## Polar metabolites in mouse liver extracted with Ellman's reagent (HILIC LC-MS)

Small chunks of liver from C57BL/6 mice were homogenized cold in a methanol, ammonium acetate and ascorbate buffer containing Ellman's reagent (DTNB). DTNB caps free thiols such as reduced glutathione so they cannot oxidize during extraction. Extracts were separated by aminopropyl HILIC chromatography and detected on an Orbitrap mass spectrometer. The study was developing methods for redox-sensitive metabolites.

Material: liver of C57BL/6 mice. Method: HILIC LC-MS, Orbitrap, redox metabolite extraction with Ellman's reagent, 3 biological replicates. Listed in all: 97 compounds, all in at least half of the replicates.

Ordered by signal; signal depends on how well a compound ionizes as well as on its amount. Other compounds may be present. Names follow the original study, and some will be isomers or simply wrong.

  Betaine
  Nicotinamide
  Taurine
  Carnitine
  CAR 2:0
  Creatine
  Adenosine
  AMP
  Glycerophosphocholine
  Phosphocholine
  Glyceric acid
  Choline
  Uridine
  CAR 4:0
  Proline
  Glucose
  CAR 3:0
  Lactic acid
  Glutamine
  Hypoxanthine
  Adenine
  UMP
  Leucine
  cis-Aconitic acid
  NAD+
  CAR 5:0
  Isoleucine
  Creatinine
  GMP
  ADP
  IMP
  Phenylalanine
  Fumaric acid
  2-Aminoadipic acid
  UDP-hexose
  Glutamic acid
  Fructose 6-phosphate or Glucose 1-phosphate
  Glucose 6-phosphate
  Histidine
  Uric acid
  Allantoin
  2-Aminobutyric acid
  Dimethylglycine
  Lysine
  Xanthine
  UDP
  Glutathione disulfide
  Alanine
  NADH
  Xanthosine
  Ribose 1-phosphate or Pentose phosphate or Trimethyllysine
  Valine
  Ornithine
  Sedoheptulose 7-phosphate
  ATP
  2-Oxobutyric acid
  Methionine
  Tryptophan
  Tyrosine
  gamma-Glutamylalanine
  NADP+
  S-Adenosylhomocysteine
  S-Adenosylmethionine
  Phosphoethanolamine
  3-Phosphoglyceric acid
  Pseudouridine
  Glutathione
  Glycerol 3-phosphate
  Argininosuccinic acid
  Threonine
  Inosine
  Cystathionine
  3-Hydroxybutyric acid
  UDP-N-acetylglucosamine
  beta-Alanine
  5'-Methylthioadenosine
  Hydroxyproline or N-Acetylalanine
  Asymmetric dimethylarginine
  6-Phosphogluconic acid
  dTTP
  CMP
  2-Oxoadipic acid
  Porphobilinogen
  Cytosine
  Asparagine
  Citrulline
  N2-Acetyllysine
  GABA
  Thymidine
  Hypotaurine
  GDP
  UTP
  Phosphocreatine
  AICAR
  Serine
  Cytidine
  Pantothenic acid	detected in 2 of 3

The most intense signals come from betaine, nicotinamide and taurine, followed by carnitine and acetylcarnitine. Betaine is a methyl donor made in the liver from choline, and taurine is used there to conjugate bile acids.